Title: Pseudomonas putida KT2440 cell proteins after five days on lignin-derived alkaline pretreated liquor versus M9 medium

Alkaline pretreated liquor is a lignin-rich stream released by alkaline pretreatment of plant biomass and contains aromatic compounds such as p-coumarate and ferulate. Pseudomonas putida KT2440 funnels such compounds through protocatechuate into the beta-ketoadipate pathway. Cell pellets from five-day cultures in the liquor were compared with cells grown in M9 minimal medium.

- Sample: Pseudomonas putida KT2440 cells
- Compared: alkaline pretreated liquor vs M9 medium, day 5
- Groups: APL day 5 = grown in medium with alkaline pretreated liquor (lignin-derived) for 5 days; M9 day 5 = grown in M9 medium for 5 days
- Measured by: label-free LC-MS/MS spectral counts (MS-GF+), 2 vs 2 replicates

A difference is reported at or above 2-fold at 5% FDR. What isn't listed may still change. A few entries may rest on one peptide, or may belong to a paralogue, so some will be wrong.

Of 3288 proteins compared, 18 were higher and 12 lower in “APL day 5” than in “M9 day 5”.

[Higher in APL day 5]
gene_or_accession,protein,fold_change,replicates_agreeing
NP_745497.1,vanillin dehydrogenase,46-fold,2/2
NP_742285.1,hydroperoxidase II,39-fold,2/2
NP_743659.1,OmpA/MotB domain-containing protein,3.2-fold,2/2

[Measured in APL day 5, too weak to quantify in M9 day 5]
gene_or_accession,protein,replicates_detected
NP_744980.1,fumarylacetoacetate hydrolase,2/2
NP_745498.1,p-hydroxycinnamoyl CoA hydratase/lyase,2/2
NP_746614.1,hypothetical protein,2/2
NP_745758.1,isoquinoline 1-oxidoreductase subunit beta,2/2
NP_743897.1,glycine betaine ABC transporter substrate-binding protein,2/2
NP_744729.1,aldehyde dehydrogenase,2/2
NP_744979.1,Ldh family oxidoreductase,2/2
NP_746765.1,"protocatechuate 3,4-dioxygenase subunit beta",2/2
NP_746745.1,acetyl-CoA acetyltransferase,2/2
NP_742521.1,hypothetical protein,2/2
NP_742495.1,formaldehyde dehydrogenase,2/2
NP_746764.1,"protocatechuate 3,4-dioxygenase subunit alpha",2/2
NP_742718.1,pyruvate dehydrogenase,2/2
NP_742717.1,acetoin dehydrogenase subunit beta,2/2
NP_745879.1,hypothetical protein,2/2

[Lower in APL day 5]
gene_or_accession,protein,fold_change,replicates_agreeing
NP_742213.1,CzcA family cobalt/zinc/cadmium efflux transporter permease,32-fold,2/2
NP_747477.1,hypothetical protein,21-fold,2/2
pedE,Quinoprotein alcohol dehydrogenase PedE,18-fold,2/2
NP_746492.1,flagellin FliC,6.8-fold,2/2
NP_742297.1,DsbA family thiol:disulfide interchange protein,4.5-fold,2/2

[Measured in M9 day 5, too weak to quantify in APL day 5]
id,protein_name,replicates_detected
NP_746334.1,outer membrane ferripyoverdine receptor,2/2
NP_746342.1,winged helix family two component transcriptional regulator,2/2
NP_743154.1,hypothetical protein,2/2
msrP,Protein-methionine-sulfoxide reductase catalytic subunit MsrP,2/2
NP_742215.1,CzcC family cobalt/zinc/cadmium efflux transporter outer membrane protein,2/2
PP_0992,UPF0276 protein PP_0992,2/2
NP_742298.1,hypothetical protein,2/2

Enzymes of the route from hydroxycinnamates to the beta-ketoadipate pathway rise together: p-hydroxycinnamoyl-CoA hydratase/lyase, vanillin dehydrogenase and both subunits of protocatechuate 3,4-dioxygenase. Proteins lower with the liquor include the Czc metal efflux system, flagellin and the quinoprotein alcohol dehydrogenase PedE.